== Prolylcarboxypeptidase (PRCP) in Canis lupus [A0A5F4CIC9] ==

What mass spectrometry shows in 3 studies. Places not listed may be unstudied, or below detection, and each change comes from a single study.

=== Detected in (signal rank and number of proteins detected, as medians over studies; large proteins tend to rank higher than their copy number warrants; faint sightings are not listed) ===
- endothelial colony-forming cells	rank 1600 of 7200 (1 study)
- cerebrospinal fluid	rank 620 of 1000 (1 study)
- mammary tumor	rank 1300 of 2000 (1 study)